**Dnajb11 (DnaJ homolog subfamily B member 11) in Mus musculus [Q99KV1] (entries 1 to 225 of 450)**

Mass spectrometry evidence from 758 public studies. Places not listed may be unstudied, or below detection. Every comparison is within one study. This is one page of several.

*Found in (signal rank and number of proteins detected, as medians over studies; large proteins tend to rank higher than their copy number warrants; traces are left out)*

pancreas | #200 of 2700 (5 studies, 100 to 330)
colon epithelium (Mus musculus with Citrobacter rodentium) | #320 of 6300 (1 study)
macrophages | #390 of 5500 (2 studies, 350 to 440)
mast cells | #440 of 6600 (1 study)
forebrain excitatory neurons | #380 of 4700 (1 study)
liver-recruited macrophages | #380 of 4600 (1 study)
MIN6 cells | #430 of 5600 (2 studies, 330 to 530)
round spermatids | #460 of 6100 (2 studies, 300 to 610)
cultured microglia | #540 of 7000 (1 study)
pancreatic islets | #490 of 5500 (7 studies, 260 to 900)
calvarial osteoblasts | #470 of 4800 (1 study)
pericytes | #490 of 5000 (1 study)
Neuro-2a cells | #500 of 5200 (4 studies, 370 to 1400)
cancer-associated fibroblasts | #540 of 5500 (1 study)
MutuDC cells | #590 of 6400 (1 study)
Paneth cells | #510 of 4600 (1 study)
prostate | #420 of 3100 (2 studies, 300 to 540)
colon epithelial cells | #530 of 4700 (5 studies, 330 to 1200)
Paneth cells (Mus musculus with Salmonella enterica) | #520 of 4600 (1 study)
lacrimal gland | #300 of 1500 (1 study)
KP-1 cells | #470 of 3600 (1 study)
GT1-7 cells | #480 of 3700 (1 study)
splenic red pulp macrophages | #650 of 6400 (1 study)
spinal cord macrophages | #740 of 8400 (1 study)
intestinal epithelial cells | #700 of 7300 (1 study)
podocytes | #610 of 5500 (2 studies, 470 to 740)
peritoneal macrophages | #680 of 6800 (1 study)
tenocytes | #660 of 6200 (1 study)
Hoxb8-derived macrophages | #600 of 5100 (2 studies, 550 to 660)
γδT17 cells | #660 of 6100 (1 study)
bone marrow inflammatory monocytes | #710 of 6700 (1 study)
lung fibroblasts | #740 of 7100 (1 study)
lineage-negative bone marrow cells | #570 of 4000 (1 study)
RAW264.7 cells | #640 of 4900 (5 studies, 190 to 960)
hematopoietic progenitor cells | #750 of 6600 (1 study)
lymph node fibroblastic reticular cells | #490 of 2800 (1 study)
natural killer cells | #650 of 4600 (2 studies, 600 to 690)
testis | #690 of 5200 (9 studies, middle half 590 to 900)
NSC-34 cells | #760 of 6300 (1 study)
oocytes | #510 of 2800 (6 studies, 300 to 4100)
large intestine | #830 of 7300 (1 study)
bone marrow-derived dendritic cells | #530 of 2900 (2 studies, 460 to 600)
NCU10K cells | #600 of 3600 (1 study)
spermatocytes | #830 of 7000 (1 study)
J774A.1 cells (Mus musculus with Mycobacterium smegmatis) | #210 of 430 (1 study)
small intestine | #780 of 6000 (2 studies, 760 to 800)
granulosa cells | #590 of 3200 (1 study)
peritoneal mast cells | #710 of 4700 (1 study)
B16-F10 cells | #900 of 7400 (1 study)
IMG microglial cells | #940 of 7700 (2 studies, 880 to 990)
cortical cultures (Mus musculus with Human alphaherpesvirus 1) | #680 of 4100 (1 study)
brain endothelial cells | #700 of 4300 (5 studies, 390 to 1100)
hematopoietic stem cells | #760 of 5100 (2 studies, 580 to 940)
J774A.1 cells | #610 of 3200 (2 studies, 220 to 990)
intestinal juice | #200 of 360 (1 study)
ileum | #670 of 3800 (2 studies, 310 to 1000)
bone marrow-derived macrophages | #720 of 4300 (12 studies, middle half 660 to 950)
germinal vesicle oocytes | #670 of 3800 (2 studies, 650 to 700)
embryo head | #940 of 7400 (1 study)
cytotoxic T cells | #900 of 6600 (5 studies, 850 to 1000)
activated B cells | #990 of 7800 (2 studies, 790 to 1200)
N9 microglia | #900 of 6300 (1 study)
sublingual gland | #710 of 3900 (1 study)
spinal cord neural stem cells | #840 of 5400 (1 study)
Renca cells | #350 of 920 (1 study)
submandibular gland | #730 of 3900 (1 study)
pancreatic epithelial cells | #860 of 5400 (1 study)
gonadal white adipocytes | #1000 of 7600 (1 study)
RAW264.7 cells (Mus musculus with Streptococcus suis) | #630 of 2800 (1 study)
forebrain | #1000 of 7600 (1 study)
bone marrow-derived macrophages (Mus musculus with Mycobacterium avium) | #570 of 2100 (1 study)
bone marrow-derived dendritic cells (Mus musculus with Murine coronavirus) | #620 of 2600 (1 study)
1-cell embryo | #550 of 2000 (2 studies, 450 to 660)
LM3 cells | #940 of 5800 (1 study)
peritoneal exudate cells | #860 of 4700 (1 study)
cortical cultures | #810 of 4200 (1 study)
Hoxb8 progenitor cells | #860 of 4800 (1 study)
CLU177 cells | #810 of 4100 (1 study)
blood basophils | #770 of 3700 (1 study)
fibroblasts | #1000 of 6400 (2 studies)
Th2 cells | #1100 of 7200 (2 studies, 1000 to 1200)
dorsal root ganglion | #1100 of 7900 (3 studies, 440 to 1200)
BV-2 cells | #1000 of 6000 (5 studies, 650 to 1100)
small intestine epithelium | #850 of 4200 (2 studies, 800 to 900)
visceral adipose tissue | #1000 of 6300 (2 studies, 520 to 1600)
cortical GFP-negative cells | #830 of 3900 (2 studies, 690 to 970)
TtT/GF cells | #590 of 2000 (1 study)
MII oocytes | #810 of 3800 (4 studies, 400 to 2000)
KPK cells | #800 of 3700 (1 study)
renal proximal tubule cells | #600 of 2000 (1 study)
oocytes and preimplantation embryos | #690 of 2600 (1 study)
epididymal white adipose tissue | #1000 of 5500 (4 studies, 730 to 1700)
BMA3.1A7 cells | #1000 of 5500 (1 study)
bEnd.3 cells | #990 of 5300 (2 studies, 890 to 1100)
spleen B cells | #1000 of 5900 (2 studies, 1000 to 1100)
proximal colon | #1100 of 5900 (1 study)
CD8+ T cells | #1100 of 6500 (15 studies, middle half 900 to 1200)
intestinal organoids | #930 of 4600 (3 studies, 920 to 1000)
immortalized macrophages | #980 of 4900 (1 study)
blood progenitor cells | #1300 of 8300 (1 study)
embryonic fibroblasts | #990 of 4800 (26 studies, middle half 760 to 1300)
liver endothelial cells | #910 of 4100 (1 study)
glomerular endothelial cells | #900 of 4000 (1 study)
pancreatic cancer cells | #1200 of 7100 (1 study)
pluripotent stem cells | #1200 of 7000 (1 study)
hippocampal neurons | #1200 of 7300 (2 studies, 1200 to 1300)
activated T cells | #700 of 2300 (1 study)
MEF cells | #1000 of 5100 (1 study)
Hoxb8-derived neutrophils | #920 of 3900 (1 study)
Y1 cells | #860 of 3400 (1 study)
AML cells | #1100 of 5600 (1 study)
thymus | #1300 of 7800 (3 studies, 1300 to 2200)
bone marrow neutrophils | #910 of 3700 (4 studies, 360 to 1800)
hepatocytes | #1100 of 5300 (4 studies, 630 to 2500)
EpH4 cells | #640 of 1800 (1 study)
spleen | #1200 of 6300 (12 studies, middle half 1100 to 1300)
cortical astrocytes | #930 of 3900 (2 studies, 750 to 1100)
marginal zone B cells | #1100 of 4900 (1 study)
pre-B cells | #830 of 3000 (2 studies, 750 to 910)
splenic marginal zone B cells | #1100 of 4900 (1 study)
liver sinusoidal endothelial cells | #1200 of 6500 (1 study)
liver | #1100 of 4800 (91 studies, middle half 870 to 1300)
microglia | #1200 of 5600 (10 studies, middle half 930 to 1400)
immortalized bone marrow-derived macrophages | #1000 of 4400 (5 studies, 580 to 1500)
hippocampal CA pyramidal cell layer | #950 of 3800 (1 study)
osteoclasts | #910 of 3400 (1 study)
C2C12 cells | #1200 of 6100 (2 studies, 1100 to 1300)
alveolar macrophages | #990 of 4000 (1 study)
3T3-L1 adipocytes | #860 of 3000 (1 study)
CD4+ T cells | #1300 of 6600 (8 studies, middle half 1200 to 1700)
glomeruli | #1600 of 9700 (1 study)
intestinal crypts | #980 of 3800 (2 studies, 790 to 1200)
cardiac outflow tract | #1300 of 6200 (1 study)
colon | #920 of 3300 (12 studies, middle half 830 to 1000)
bone marrow monocytes | #1000 of 4100 (1 study)
pancreatic cancer organoids | #1100 of 5100 (1 study)
fetal liver HSPCs | #990 of 3800 (1 study)
small cell lung cancer cells | #1200 of 5700 (1 study)
subcutaneous adipose tissue | #1300 of 6200 (2 studies, 570 to 2000)
kidney medullary cells | #1100 of 4200 (1 study)
lung tumor | #1100 of 5000 (2 studies, 970 to 1300)
mIMCD-3 cells | #1200 of 5100 (2 studies, 650 to 1700)
NIH-3T3 cells | #1100 of 4900 (7 studies, 720 to 1500)
distal colon | #1300 of 6000 (1 study)
gonadal adipose tissue | #1300 of 6400 (1 study)
primary hepatocytes | #1200 of 4900 (2 studies, 1000 to 1300)
cecum | #1100 of 4200 (1 study)
activated splenocytes | #1200 of 5000 (1 study)
Hoxb8-FL cells | #860 of 2600 (1 study)
bone marrow pro/pre-B cells | #1100 of 4200 (1 study)
nucleus pulposus | #1100 of 4300 (1 study)
mixed forebrain culture | #1000 of 3300 (1 study)
sperm | #1100 of 4200 (3 studies, 680 to 1400)
B cells | #1300 of 6000 (3 studies, 1200 to 1800)
C2C12 myotubes | #1100 of 3700 (4 studies, 610 to 1200)
cardiac endothelial cells | #800 of 2100 (1 study)
preosteoclasts | #1300 of 5600 (1 study)
B16 cells | #1300 of 5600 (1 study)
Ba/F3 cells | #1200 of 4900 (3 studies, 680 to 1500)
ovary | #1500 of 6900 (2 studies, 1300 to 1600)
glomerulus | #1100 of 4200 (5 studies, 760 to 1400)
pulmonary artery smooth muscle cells | #830 of 2200 (1 study)
colonic mucus | #690 of 1500 (1 study)
saliva | #920 of 2700 (1 study)
T-cell blasts | #1100 of 4100 (1 study)
retinal progenitor cells | #1200 of 4700 (1 study)
primary myoblasts | #1300 of 5000 (2 studies, 830 to 1700)
stomach | #1600 of 7700 (3 studies, 1200 to 1700)
lens | #1000 of 3100 (2 studies, 940 to 1100)
brainstem | #1300 of 5000 (2 studies, 690 to 1900)
metaphase II oocytes | #740 of 1600 (1 study)
neural stem cells | #1100 of 3600 (4 studies, 860 to 2300)
kidney tubules | #1400 of 6100 (2 studies, 1300 to 1600)
Pfa1 cells | #1200 of 4100 (1 study)
T cells | #1400 of 6100 (3 studies, 900 to 2000)
back skin dermis | #800 of 1900 (1 study)
induced regulatory T cells | #1100 of 3800 (1 study)
Th17 cells | #1300 of 4600 (2 studies, 1200 to 1300)
mesangial cells | #1100 of 3500 (1 study)
reprogrammed hepatocytes | #1200 of 3800 (1 study)
gastric epithelial cells | #1300 of 4400 (1 study)
Purkinje cells | #980 of 2600 (1 study)
activated CD4+ T cells | #1300 of 4600 (2 studies, 1300 to 1400)
muscle-tendon junction | #1100 of 3400 (1 study)
neuroblastoma tumor | #1700 of 8200 (2 studies, 1700 to 1800)
CGR8 cells | #1500 of 6000 (1 study)
jejunum | #1400 of 5400 (3 studies, 1300 to 1500)
spinal cord stem cell cultures | #1400 of 4900 (1 study)
thoracic aorta | #1700 of 7900 (1 study)
cortical neurons | #1500 of 5500 (7 studies, 820 to 1600)
trachea | #700 of 1300 (1 study)
embryonic stem cells | #1400 of 5000 (24 studies, middle half 1200 to 1700)
ML-1 cells | #1700 of 7000 (1 study)
cultured hippocampal neurons | #1300 of 4400 (1 study)
kidney abscess (Mus musculus with Staphylococcus aureus) | #910 of 2100 (1 study)
embryo | #1500 of 5400 (2 studies, 1100 to 1800)
leukemia stem cells | #1600 of 6100 (2 studies, 1500 to 1600)
2-cell embryo | #860 of 1800 (2 studies, 810 to 910)
cerebellum | #1400 of 4800 (8 studies, middle half 1200 to 1700)
skeletal muscle fibers | #820 of 1700 (2 studies, 660 to 970)
AML12 cells | #1300 of 4100 (3 studies, 760 to 1600)
frontal cortex | #1500 of 5400 (2 studies, 1100 to 1800)
aorta | #1400 of 4400 (3 studies, 490 to 1900)
muscle stem cells | #1600 of 5900 (2 studies, 1100 to 2000)
extensor digitorum longus muscle | #1200 of 3400 (2 studies, 980 to 1400)
late 1-cell embryo | #1500 of 5200 (2 studies, 1200 to 1800)
colon absorptive progenitor cells | #850 of 1600 (1 study)
C2C12 myoblasts | #870 of 1700 (1 study)
primary neurons | #2000 of 9200 (1 study)
Pfa1 embryonic fibroblasts | #940 of 1900 (1 study)
dentate gyrus granule cell layer | #1300 of 3700 (1 study)
cortical neurons (Mus musculus with West Nile virus) | #1500 of 4800 (1 study)
alveolar type 2 cells | #1300 of 3700 (1 study)
late 2-cell embryo | #1600 of 5200 (2 studies, 1400 to 1700)
bone marrow | #1400 of 4400 (4 studies, 910 to 2600)
corpus callosum | #1600 of 5100 (2 studies, 1300 to 1800)
abscess interface (Mus musculus with Staphylococcus aureus) | #1000 of 2200 (1 study)
lymph node T cells | #1800 of 7000 (1 study)
kidney | #1600 of 5100 (27 studies, middle half 1400 to 2200)
circle of Willis | #1400 of 4000 (1 study)
posterior presomitic mesoderm | #1900 of 7400 (1 study)
full-grown oocytes | #1300 of 3200 (2 studies, 780 to 1700)
cortico-hippocampal neurons | #1400 of 3800 (1 study)
paw skin | #1900 of 6900 (2 studies, 1600 to 2100)
naive CD8+ T cells | #1500 of 4700 (2 studies, 1300 to 1800)